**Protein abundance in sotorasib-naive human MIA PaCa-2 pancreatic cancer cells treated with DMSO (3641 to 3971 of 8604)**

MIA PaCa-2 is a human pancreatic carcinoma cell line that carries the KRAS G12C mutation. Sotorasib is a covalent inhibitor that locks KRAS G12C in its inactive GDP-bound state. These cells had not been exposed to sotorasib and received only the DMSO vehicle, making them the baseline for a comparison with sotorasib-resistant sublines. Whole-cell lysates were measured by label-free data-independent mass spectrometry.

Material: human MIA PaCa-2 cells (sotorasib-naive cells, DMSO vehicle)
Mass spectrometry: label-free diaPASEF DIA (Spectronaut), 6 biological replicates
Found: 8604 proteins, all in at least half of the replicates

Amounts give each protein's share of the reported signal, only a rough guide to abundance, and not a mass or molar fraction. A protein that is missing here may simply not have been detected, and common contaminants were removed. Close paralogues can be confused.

| gene | accession | protein name | amount (ppm) |
| --- | --- | --- | --- |
| SENP2 | Q9HC62 | Sentrin-specific protease 2 | 22 |
| NDUFAB1 | O14561 | Acyl carrier protein, mitochondrial | 22 |
| DPAGT1 | Q9H3H5 | UDP-N-acetylglucosamine--dolichyl-phosphate N-acetylglucosaminephosphotransferase | 22 |
| MPV17 | P39210 | Mitochondrial inner membrane protein Mpv17 | 22 |
| CORO1A | P31146 | Coronin-1A | 22 |
| PRNP | P04156 | Major prion protein | 22 |
| PTK2 | Q05397 | Focal adhesion kinase 1 | 22 |
| AURKA | O14965 | Aurora kinase A | 22 |
| POLR3A | O14802 | DNA-directed RNA polymerase III subunit RPC1 | 22 |
| CTDP1 | Q9Y5B0 | RNA polymerase II subunit A C-terminal domain phosphatase | 22 |
| ABHD16A | O95870 | Phosphatidylserine lipase ABHD16A | 22 |
| PIP5K1A | Q99755 | Phosphatidylinositol 4-phosphate 5-kinase type-1 alpha | 22 |
| CTU2 | Q2VPK5 | Cytoplasmic tRNA 2-thiolation protein 2 | 22 |
| PNKP | Q96T60 | Bifunctional polynucleotide phosphatase/kinase | 22 |
| SLC25A32 | Q9H2D1 | Solute carrier family 25 member 32 | 22 |
| CLASP1 | Q7Z460 | CLIP-associating protein 1 | 22 |
| ABCC5 | O15440 | ATP-binding cassette sub-family C member 5 | 22 |
| SCAMP2 | O15127 | Secretory carrier-associated membrane protein 2 | 22 |
| SPEN | Q96T58 | Msx2-interacting protein | 22 |
| COG5 | Q9UP83 | Conserved oligomeric Golgi complex subunit 5 | 22 |
| EPS8L2 | Q9H6S3 | Epidermal growth factor receptor kinase substrate 8-like protein 2 | 22 |
| RBMS2 | Q15434 | RNA-binding motif, single-stranded-interacting protein 2 | 22 |
| LRRC8E | Q6NSJ5 | Volume-regulated anion channel subunit LRRC8E | 22 |
| NFAT5 | O94916 | Nuclear factor of activated T-cells 5 | 22 |
| RAD51C | O43502 | DNA repair protein RAD51 homolog 3 | 22 |
| CLASP2 | A0A804HJG7 | Cytoplasmic linker associated protein 2 | 22 |
| FMR1 | Q06787 | Fragile X messenger ribonucleoprotein 1 | 22 |
| MRPL32 | Q9BYC8 | Large ribosomal subunit protein bL32m | 22 |
| CNTNAP1 | P78357 | Contactin-associated protein 1 | 22 |
| VAMP8 | Q9BV40 | Vesicle-associated membrane protein 8 | 22 |
| NFKB1 | P19838 | Nuclear factor NF-kappa-B p105 subunit | 22 |
| FUCA2 | Q9BTY2 | Plasma alpha-L-fucosidase | 22 |
| FXN | Q16595 | Frataxin, mitochondrial | 22 |
| OCLN | Q16625 | Occludin | 22 |
| ETNK1 | Q9HBU6 | Ethanolamine kinase 1 | 22 |
| TRNAU1AP | Q9NX07 | tRNA selenocysteine 1-associated protein 1 | 22 |
| SLC25A30 | Q5SVS4 | Kidney mitochondrial carrier protein 1 | 22 |
| CDC16 | Q13042 | Cell division cycle protein 16 homolog | 22 |
| C2orf49 | Q9BVC5 | Ashwin | 22 |
| ITGB5 | P18084 | Integrin beta-5 | 22 |
| HABP4 | Q5JVS0 | Intracellular hyaluronan-binding protein 4 | 22 |
| RXRB | A0A0G2JKR7 | Retinoic acid receptor RXR-beta | 22 |
| TOMM20 | Q15388 | Mitochondrial import receptor subunit TOM20 homolog | 22 |
| PTX3 | P26022 | Pentraxin-related protein PTX3 | 22 |
| METTL15 | A6NJ78 | 12S rRNA N(4)-cytidine methyltransferase METTL15 | 22 |
| SPIN1 | Q9Y657 | Spindlin-1 | 22 |
| EPB41L1 | Q9H4G0 | Band 4.1-like protein 1 | 22 |
| TANGO6 | Q9C0B7 | Transport and Golgi organization protein 6 homolog | 22 |
| TBP | P20226 | TATA-box-binding protein | 22 |
| MPHOSPH6 | Q99547 | M-phase phosphoprotein 6 | 22 |
| PPP1R18 | Q6NYC8 | Phostensin | 22 |
| SFXN4 | Q6P4A7 | Sideroflexin-4 | 22 |
| PRKCI | P41743 | Protein kinase C iota type | 22 |
| MSI2 | Q96DH6 | RNA-binding protein Musashi homolog 2 | 22 |
| SMARCD1 | Q96GM5 | SWI/SNF-related matrix-associated actin-dependent regulator of chromatin subfamily D member 1 | 22 |
| SF3B4 | Q15427 | Splicing factor 3B subunit 4 | 22 |
| COG6 | Q9Y2V7 | Conserved oligomeric Golgi complex subunit 6 | 22 |
| JUP | P14923 | Junction plakoglobin | 22 |
| MON2 | Q7Z3U7 | Protein MON2 homolog | 22 |
| EIF2D | P41214 | Eukaryotic translation initiation factor 2D | 22 |
| POLR2D | O15514 | DNA-directed RNA polymerase II subunit RPB4 | 22 |
| NFKBIA | P25963 | NF-kappa-B inhibitor alpha | 22 |
| GOPC | Q9HD26 | Golgi-associated PDZ and coiled-coil motif-containing protein | 22 |
| NPAT | Q14207 | Protein NPAT | 22 |
| ARHGEF1 | Q92888 | Rho guanine nucleotide exchange factor 1 | 22 |
| GON7 | Q9BXV9 | EKC/KEOPS complex subunit GON7 | 22 |
| GNG10 | P50151 | Guanine nucleotide-binding protein G(I)/G(S)/G(O) subunit gamma-10 | 22 |
| PTP4A2 | Q12974 | Protein tyrosine phosphatase type IVA 2 | 22 |
| IRF2BP1 | Q8IU81 | Interferon regulatory factor 2-binding protein 1 | 22 |
| MRPL51 | Q4U2R6 | Large ribosomal subunit protein mL51 | 22 |
| ZNF217 | O75362 | Zinc finger protein 217 | 22 |
| ABRACL | Q9P1F3 | Costars family protein ABRACL | 22 |
| TRMT11 | Q7Z4G4 | tRNA (guanine(10)-N(2))-methyltransferase TRMT11 | 22 |
| LEMD3 | Q9Y2U8 | Inner nuclear membrane protein Man1 | 22 |
| ARFGEF2 | Q9Y6D5 | Brefeldin A-inhibited guanine nucleotide-exchange protein 2 | 22 |
| MIA3 | Q5JRA6 | Transport and Golgi organization protein 1 homolog | 22 |
| RAB6C | Q9H0N0 | Ras-related protein Rab-6C | 22 |
| LAD1 | O00515 | Ladinin-1 | 22 |
| POGLUT1 | Q8NBL1 | Protein O-glucosyltransferase 1 | 22 |
| STRN4 | Q9NRL3 | Striatin-4 | 22 |
| RANBP9 | Q96S59 | Ran-binding protein 9 | 22 |
| TMEM138 | Q9NPI0 | Transmembrane protein 138 | 22 |
| SRBD1 | Q8N5C6 | S1 RNA-binding domain-containing protein 1 | 22 |
| USP8 | P40818 | Ubiquitin carboxyl-terminal hydrolase 8 | 22 |
| EPCAM | P16422 | Epithelial cell adhesion molecule | 22 |
| CENPF | P49454 | Centromere protein F | 21 |
| GALK2 | Q01415 | N-acetylgalactosamine kinase | 21 |
| ARMT1 | Q9H993 | Damage-control phosphatase ARMT1 | 21 |
| YJU2 | Q9BW85 | Splicing factor YJU2 | 21 |
| RNF138 | Q8WVD3 | E3 ubiquitin-protein ligase RNF138 | 21 |
| TUSC2 | O75896 | Tumor suppressor candidate 2 | 21 |
| PTGES | O14684 | Prostaglandin E synthase | 21 |
| ALG6 | Q9Y672 | Dolichyl pyrophosphate Man9GlcNAc2 alpha-1,3-glucosyltransferase | 21 |
| SLC12A9 | Q9BXP2 | Solute carrier family 12 member 9 | 21 |
| MRPL34 | Q9BQ48 | Large ribosomal subunit protein bL34m | 21 |
| ZMYND8 | Q9ULU4 | MYND-type zinc finger-containing chromatin reader ZMYND8 | 21 |
| GEMIN6 | Q8WXD5 | Gem-associated protein 6 | 21 |
| HERC4 | Q5GLZ8 | Probable E3 ubiquitin-protein ligase HERC4 | 21 |
| AKR1C3 | P42330 | Aldo-keto reductase family 1 member C3 | 21 |
| ERGIC2 | Q96RQ1 | Endoplasmic reticulum-Golgi intermediate compartment protein 2 | 21 |
| PPP1R9B | Q96SB3 | Neurabin-2 | 21 |
| KLHL7 | Q8IXQ5 | Kelch-like protein 7 | 21 |
| RBM33 | Q96EV2 | RNA-binding protein 33 | 21 |
| MEAK7 | Q6P9B6 | MTOR-associated protein MEAK7 | 21 |
| NNT | Q13423 | NAD(P) transhydrogenase, mitochondrial | 21 |
| BRD8 | Q9H0E9 | Bromodomain-containing protein 8 | 21 |
| EEFSEC | P57772 | Selenocysteine-specific elongation factor | 21 |
| MRGBP | Q9NV56 | MRG/MORF4L-binding protein | 21 |
| SULT1A3/SULT1A4 | P0DMM9 | Sulfotransferase 1A3 | 21 |
| ATXN2 | A0A2R8Y5A6 | Ataxin 2 | 21 |
| ACP2 | P11117 | Lysosomal acid phosphatase | 21 |
| C19orf47 | A0A804HLH2 | Chromosome 19 open reading frame 47 | 21 |
| MPC2 | O95563 | Mitochondrial pyruvate carrier 2 | 21 |
| MAPK14 | Q16539 | Mitogen-activated protein kinase 14 | 21 |
| PCBD1 | P61457 | Pterin-4-alpha-carbinolamine dehydratase | 21 |
| GET1 | O00258 | Guided entry of tail-anchored proteins factor 1 | 21 |
| CIAO1 | O76071 | Probable cytosolic iron-sulfur protein assembly protein CIAO1 | 21 |
| CAT | P04040 | Catalase | 21 |
| C8orf82 | Q6P1X6 | UPF0598 protein C8orf82 | 21 |
| GAK | O14976 | Cyclin-G-associated kinase | 21 |
| NUBP2 | Q9Y5Y2 | Cytosolic Fe-S cluster assembly factor NUBP2 | 21 |
| PYM1 | Q9BRP8 | Partner of Y14 and mago | 21 |
| MOSPD2 | Q8NHP6 | Motile sperm domain-containing protein 2 | 21 |
| MNAT1 | P51948 | CDK-activating kinase assembly factor MAT1 | 21 |
| RABEPK | Q7Z6M1 | Rab9 effector protein with kelch motifs | 21 |
| ZNF131 | P52739 | Zinc finger protein 131 | 21 |
| GCA | P28676 | Grancalcin | 21 |
| B3GAT3 | O94766 | Galactosylgalactosylxylosylprotein 3-beta-glucuronosyltransferase 3 | 21 |
| CDKN2AIP | Q9NXV6 | CDKN2A-interacting protein | 21 |
| COA6 | Q5JTJ3 | Cytochrome c oxidase assembly factor 6 homolog | 21 |
| SLC31A1 | O15431 | High affinity copper uptake protein 1 | 21 |
| PHKB | Q93100 | Phosphorylase b kinase regulatory subunit beta | 21 |
| LRPAP1 | P30533 | Alpha-2-macroglobulin receptor-associated protein | 21 |
| NELFA | Q9H3P2 | Negative elongation factor A | 21 |
| GPD1L | Q8N335 | Glycerol-3-phosphate dehydrogenase 1-like protein | 21 |
| MIX23 | Q4VC31 | Protein MIX23 | 21 |
| RNGTT | O60942 | mRNA-capping enzyme | 21 |
| LRCH3 | Q96II8 | DISP complex protein LRCH3 | 21 |
| KIF20B | Q96Q89 | Kinesin-like protein KIF20B | 21 |
| OXNAD1 | Q96HP4 | Oxidoreductase NAD-binding domain-containing protein 1 | 21 |
| PFDN4 | Q9NQP4 | Prefoldin subunit 4 | 21 |
| GMDS | O60547 | GDP-mannose 4,6 dehydratase | 21 |
| MED20 | Q9H944 | Mediator of RNA polymerase II transcription subunit 20 | 21 |
| TXNDC15 | Q96J42 | Thioredoxin domain-containing protein 15 | 21 |
| ALG8 | Q9BVK2 | Dolichyl pyrophosphate Glc1Man9GlcNAc2 alpha-1,3-glucosyltransferase | 21 |
| WASHC2C | Q9Y4E1 | WASH complex subunit 2C | 21 |
| ANKRD28 | O15084 | Serine/threonine-protein phosphatase 6 regulatory ankyrin repeat subunit A | 21 |
| DENND10 | Q8TCE6 | DENN domain-containing protein 10 | 21 |
| MRPS10 | P82664 | Small ribosomal subunit protein uS10m | 21 |
| REPS1 | Q96D71 | RalBP1-associated Eps domain-containing protein 1 | 21 |
| UAP1L1 | Q3KQV9 | UDP-N-acetylhexosamine pyrophosphorylase-like protein 1 | 21 |
| VRK2 | Q86Y07 | Serine/threonine-protein kinase VRK2 | 21 |
| SRCAP | Q6ZRS2 | Helicase SRCAP | 21 |
| MYH11 | P35749 | Myosin-11 | 21 |
| GUK1 | Q16774 | Guanylate kinase | 21 |
| ODR4 | Q5SWX8 | Protein odr-4 homolog | 21 |
| AMZ2 | Q86W34 | Archaemetzincin-2 | 21 |
| ELOF1 | K7EMV4 | Transcription elongation factor 1 homolog | 21 |
| SDE2 | Q6IQ49 | Splicing regulator SDE2 | 21 |
| CDCP1 | Q9H5V8 | CUB domain-containing protein 1 | 21 |
| RNF149 | Q8NC42 | E3 ubiquitin-protein ligase RNF149 | 21 |
| FBXO7 | Q9Y3I1 | F-box only protein 7 | 21 |
| MYC | P01106 | Myc proto-oncogene protein | 21 |
| SELENBP1 | Q13228 | Methanethiol oxidase | 21 |
| NIT1 | Q86X76 | Deaminated glutathione amidase | 21 |
| ANTXR2 | P58335 | Anthrax toxin receptor 2 | 21 |
| PHF1 | O43189 | PHD finger protein 1 | 21 |
| ARRB2 | P32121 | Beta-arrestin-2 | 21 |
| PTGR3 | Q8N4Q0 | Prostaglandin reductase 3 | 21 |
| CCDC71 | Q8IV32 | Coiled-coil domain-containing protein 71 | 21 |
| SLC16A3 | O15427 | Monocarboxylate transporter 4 | 21 |
| STAM2 | O75886 | Signal transducing adapter molecule 2 | 21 |
| TXLNG | Q9NUQ3 | Gamma-taxilin | 21 |
| QRICH1 | Q2TAL8 | Transcriptional regulator QRICH1 | 21 |
| YIPF4 | Q9BSR8 | Protein YIPF4 | 21 |
| CHMP1B | Q7LBR1 | Charged multivesicular body protein 1b | 21 |
| CNNM3 | Q8NE01 | Metal transporter CNNM3 | 21 |
| WWP2 | O00308 | NEDD4-like E3 ubiquitin-protein ligase WWP2 | 21 |
| TPRKB | Q9Y3C4 | EKC/KEOPS complex subunit TPRKB | 21 |
| TBK1 | Q9UHD2 | Serine/threonine-protein kinase TBK1 | 21 |
| LACTB | P83111 | Serine beta-lactamase-like protein LACTB, mitochondrial | 21 |
| RPL37 | P61927 | Large ribosomal subunit protein eL37 | 20 |
| ITPR1 | Q14643 | Inositol 1,4,5-trisphosphate-gated calcium channel ITPR1 | 20 |
| STK4 | Q13043 | Serine/threonine-protein kinase 4 | 20 |
| SPRY2 | O43597 | Protein sprouty homolog 2 | 20 |
| MTHFR | P42898 | Methylenetetrahydrofolate reductase (NADPH) | 20 |
| SSU72 | Q9NP77 | RNA polymerase II subunit A C-terminal domain phosphatase SSU72 | 20 |
| ENOPH1 | Q9UHY7 | Enolase-phosphatase E1 | 20 |
| ZNRD2 | O60232 | Protein ZNRD2 | 20 |
| GOLPH3 | Q9H4A6 | Golgi phosphoprotein 3 | 20 |
| LRRC75A | Q8NAA5 | Leucine-rich repeat-containing protein 75A | 20 |
| SPPL2B | Q8TCT7 | Signal peptide peptidase-like 2B | 20 |
| TMEM104 | Q8NE00 | Transmembrane protein 104 | 20 |
| PARP4 | Q9UKK3 | Protein mono-ADP-ribosyltransferase PARP4 | 20 |
| TACC1 | O75410 | Transforming acidic coiled-coil-containing protein 1 | 20 |
| WASH3P/WASH2P | C4AMC7 | Putative WAS protein family homolog 3 | 20 |
| NFIX | Q14938 | Nuclear factor 1 X-type | 20 |
| MYH7 | P12883 | Myosin-7 | 20 |
| MVK | Q03426 | Mevalonate kinase | 20 |
| MYPN | Q86TC9 | Myopalladin | 20 |
| RAB5IF | Q9BUV8 | GEL complex subunit OPTI | 20 |
| HMGCS2 | P54868 | Hydroxymethylglutaryl-CoA synthase, mitochondrial | 20 |
| RPS6KA1 | Q15418 | Ribosomal protein S6 kinase alpha-1 | 20 |
| RSF1 | Q96T23 | Remodeling and spacing factor 1 | 20 |
| ARHGAP5 | Q13017 | Rho GTPase-activating protein 5 | 20 |
| PIGU | Q9H490 | GPI-anchor transamidase component PIGU | 20 |
| ZNF687 | Q8N1G0 | Zinc finger protein 687 | 20 |
| UBFD1 | O14562 | Ubiquitin domain-containing protein UBFD1 | 20 |
| EXOC5 | O00471 | Exocyst complex component 5 | 20 |
| HINT3 | Q9NQE9 | Adenosine 5'-monophosphoramidase HINT3 | 20 |
| EP300 | Q09472 | Histone acetyltransferase p300 | 20 |
| TRIM27 | P14373 | Zinc finger protein RFP | 20 |
| AGMAT | Q9BSE5 | Guanidino acid hydrolase, mitochondrial | 20 |
| NPEPL1 | Q8NDH3 | Probable aminopeptidase NPEPL1 | 20 |
| HDDC2 | Q7Z4H3 | 5'-deoxynucleotidase HDDC2 | 20 |
| YIPF6 | Q96EC8 | Protein YIPF6 | 20 |
| OS9 | Q13438 | Protein OS-9 | 20 |
| PROS1 | A0A0S2Z4L3 | Protein S | 20 |
| MCRIP1 | C9JLW8 | Mapk-regulated corepressor-interacting protein 1 | 20 |
| HTT | P42858 | Huntingtin | 20 |
| PARVB | Q9HBI1 | Beta-parvin | 20 |
| PLCG1 | P19174 | 1-phosphatidylinositol 4,5-bisphosphate phosphodiesterase gamma-1 | 20 |
| RAB30 | Q15771 | Ras-related protein Rab-30 | 20 |
| SNX8 | Q9Y5X2 | Sorting nexin-8 | 20 |
| OTUD6B | Q8N6M0 | Deubiquitinase OTUD6B | 20 |
| ARFIP1 | P53367 | Arfaptin-1 | 20 |
| TNRC18 | O15417 | Trinucleotide repeat-containing gene 18 protein | 20 |
| TTC9C | Q8N5M4 | Tetratricopeptide repeat protein 9C | 20 |
| CHMP2A | O43633 | Charged multivesicular body protein 2a | 20 |
| DIP2B | Q9P265 | Disco-interacting protein 2 homolog B | 20 |
| NISCH | Q9Y2I1 | Nischarin | 20 |
| GUSB | P08236 | Beta-glucuronidase | 20 |
| USP22 | Q9UPT9 | Ubiquitin carboxyl-terminal hydrolase 22 | 20 |
| MMACHC | Q9Y4U1 | Cyanocobalamin reductase / alkylcobalamin dealkylase | 20 |
| TM4SF18 | Q96CE8 | Transmembrane 4 L6 family member 18 | 20 |
| GRPEL2 | Q8TAA5 | GrpE protein homolog 2, mitochondrial | 20 |
| VPS51 | Q9UID3 | Vacuolar protein sorting-associated protein 51 homolog | 20 |
| TMEM258 | P61165 | Dolichyl-diphosphooligosaccharide--protein glycosyltransferase subunit TMEM258 | 20 |
| YIF1A | O95070 | Protein YIF1A | 20 |
| NEDD4L | Q96PU5 | E3 ubiquitin-protein ligase NEDD4-like | 20 |
| BACC1 | Q8IXM2 | BPTF-associated chromatin complex component 1 | 20 |
| URM1 | Q9BTM9 | Ubiquitin-related modifier 1 | 20 |
| GSK3A | P49840 | Glycogen synthase kinase-3 alpha | 20 |
| CCNB2 | O95067 | G2/mitotic-specific cyclin-B2 | 20 |
| TK2 | O00142 | Thymidine kinase 2, mitochondrial | 20 |
| CACTIN | Q8WUQ7 | Splicing factor Cactin | 20 |
| ATP6V0A2 | Q9Y487 | V-type proton ATPase 116 kDa subunit a 2 | 20 |
| RFX1 | P22670 | MHC class II regulatory factor RFX1 | 20 |
| THUMPD3 | Q9BV44 | tRNA (guanine(6)-N(2))-methyltransferase THUMP3 | 20 |
| NOL3 | O60936 | Nucleolar protein 3 | 20 |
| MT-ND5 | P03915 | NADH-ubiquinone oxidoreductase chain 5 | 20 |
| FASTKD3 | Q14CZ7 | FAST kinase domain-containing protein 3, mitochondrial | 20 |
| PARS2 | Q7L3T8 | Probable proline--tRNA ligase, mitochondrial | 20 |
| PALD1 | Q9ULE6 | Paladin | 20 |
| SCLY | Q96I15 | Selenocysteine lyase | 20 |
| SLU7 | O95391 | Pre-mRNA-splicing factor SLU7 | 20 |
| GSTZ1 | A0A0C4DFM0 | maleylacetoacetate isomerase | 20 |
| BIN3 | Q9NQY0 | Bridging integrator 3 | 20 |
| EPB41 | P11171 | Protein 4.1 | 20 |
| MINPP1 | Q9UNW1 | Multiple inositol polyphosphate phosphatase 1 | 20 |
| DCPS | Q96C86 | m7GpppX diphosphatase | 20 |
| PIBF1 | Q8WXW3 | Progesterone-induced-blocking factor 1 | 20 |
| RMI2 | Q96E14 | RecQ-mediated genome instability protein 2 | 20 |
| LZIC | Q8WZA0 | Protein LZIC | 20 |
| TUBGCP3 | Q96CW5 | Gamma-tubulin complex component 3 | 20 |
| CYP20A1 | Q6UW02 | Cytochrome P450 20A1 | 20 |
| PIN4 | Q9Y237 | Peptidyl-prolyl cis-trans isomerase NIMA-interacting 4 | 20 |
| CNTRL | Q7Z7A1 | Centriolin | 20 |
| FKBP15 | Q5T1M5 | FK506-binding protein 15 | 20 |
| TMEM9B | Q9NQ34 | Transmembrane protein 9B | 20 |
| MPV17L2 | Q567V2 | Mpv17-like protein 2 | 20 |
| MORC2 | Q9Y6X9 | ATPase MORC2 | 20 |
| TOMM5 | Q8N4H5 | Mitochondrial import receptor subunit TOM5 homolog | 20 |
| SIL1 | Q9H173 | Nucleotide exchange factor SIL1 | 20 |
| TNFSF4 | P23510 | Tumor necrosis factor ligand superfamily member 4 | 20 |
| ACSS2 | Q9NR19 | Acetyl-coenzyme A synthetase, cytoplasmic | 20 |
| PITPNA | Q00169 | Phosphatidylinositol transfer protein alpha isoform | 20 |
| PIGW | Q7Z7B1 | Glucosaminyl-phosphatidylinositol-acyltransferase PIGW | 20 |
| ISCA2 | Q86U28 | Iron-sulfur cluster assembly 2 homolog, mitochondrial | 20 |
| KCNN4 | O15554 | Intermediate conductance calcium-activated potassium channel protein 4 | 20 |
| SLC38A7 | Q9NVC3 | Sodium-coupled neutral amino acid transporter 7 | 20 |
| ABCA2 | Q9BZC7 | ATP-binding cassette sub-family A member 2 | 20 |
| COA3 | Q9Y2R0 | Cytochrome c oxidase assembly factor 3 homolog, mitochondrial | 20 |
| MAD2L1BP | Q15013 | MAD2L1-binding protein | 20 |
| CHMP7 | Q8WUX9 | Charged multivesicular body protein 7 | 20 |
| RRN3 | Q9NYV6 | RNA polymerase I-specific transcription initiation factor RRN3 | 20 |
| RINT1 | Q6NUQ1 | RAD50-interacting protein 1 | 20 |
| REEP6 | Q96HR9 | Receptor expression-enhancing protein 6 | 20 |
| COQ3 | Q9NZJ6 | Ubiquinone biosynthesis O-methyltransferase, mitochondrial | 20 |
| SRP19 | P09132 | Signal recognition particle 19 kDa protein | 20 |
| EOGT | Q5NDL2 | EGF domain-specific O-linked N-acetylglucosamine transferase | 19 |
| AGPAT2 | O15120 | 1-acyl-sn-glycerol-3-phosphate acyltransferase beta | 19 |
| PRKAG2 | Q9UGJ0 | 5'-AMP-activated protein kinase subunit gamma-2 | 19 |
| VPS36 | Q86VN1 | Vacuolar protein-sorting-associated protein 36 | 19 |
| CCNC | P24863 | Cyclin-C | 19 |
| ZMIZ2 | Q8NF64 | Zinc finger MIZ domain-containing protein 2 | 19 |
| DHRS11 | Q6UWP2 | Dehydrogenase/reductase SDR family member 11 | 19 |
| PPIP5K2 | O43314 | Inositol hexakisphosphate and diphosphoinositol-pentakisphosphate kinase 2 | 19 |
| METTL3 | Q86U44 | N(6)-adenosine-methyltransferase catalytic subunit METTL3 | 19 |
| EPS15L1 | Q9UBC2 | Epidermal growth factor receptor substrate 15-like 1 | 19 |
| PPP1R8 | Q12972 | Nuclear inhibitor of protein phosphatase 1 | 19 |
| NCDN | Q9UBB6 | Neurochondrin | 19 |
| SDF2L1 | Q9HCN8 | Stromal cell-derived factor 2-like protein 1 | 19 |
| SLC67A1 | Q96BI1 | Solute carrier family 67 member A1 | 19 |
| LRRC8A | Q8IWT6 | Volume-regulated anion channel subunit LRRC8A | 19 |
| ZFYVE21 | Q9BQ24 | Zinc finger FYVE domain-containing protein 21 | 19 |
| UACA | Q9BZF9 | Uveal autoantigen with coiled-coil domains and ankyrin repeats | 19 |
| RAVER2 | Q9HCJ3 | Ribonucleoprotein PTB-binding 2 | 19 |
| BRPF1 | P55201 | Peregrin | 19 |
| ATG12 | O94817 | Ubiquitin-like protein ATG12 | 19 |
| PELO | Q9BRX2 | Protein pelota homolog | 19 |
| MMAB | Q96EY8 | Corrinoid adenosyltransferase MMAB | 19 |
| TASOR | Q9UK61 | Protein TASOR | 19 |
| DIP2A | Q14689 | Disco-interacting protein 2 homolog A | 19 |
| HIRA | P54198 | Protein HIRA | 19 |
| ANKRD50 | Q9ULJ7 | Ankyrin repeat domain-containing protein 50 | 19 |
| ZNF512 | Q96ME7 | Zinc finger protein 512 | 19 |
| CPS1 | P31327 | Carbamoyl-phosphate synthase [ammonia], mitochondrial | 19 |
| DHX57 | Q6P158 | Putative ATP-dependent RNA helicase DHX57 | 19 |
| AFF1 | P51825 | AF4/FMR2 family member 1 | 19 |
| PSME3IP1 | Q9GZU8 | PSME3-interacting protein | 19 |
| ALKBH5 | Q6P6C2 | RNA demethylase ALKBH5 | 19 |
| MAFF | Q9ULX9 | Transcription factor MafF | 19 |
| ARAP2 | Q8WZ64 | Arf-GAP with Rho-GAP domain, ANK repeat and PH domain-containing protein 2 | 19 |
| AMMECR1L | Q6DCA0 | AMMECR1-like protein | 19 |
| RNF14 | Q9UBS8 | E3 ubiquitin-protein ligase RNF14 | 19 |
| RBM7 | Q9Y580 | RNA-binding protein 7 | 19 |
| ESRP1 | Q6NXG1 | Epithelial splicing regulatory protein 1 | 19 |
| DPCD | Q9BVM2 | Protein DPCD | 19 |
| SEC14L2 | O76054 | SEC14-like protein 2 | 19 |
| PKN3 | Q6P5Z2 | Serine/threonine-protein kinase N3 | 19 |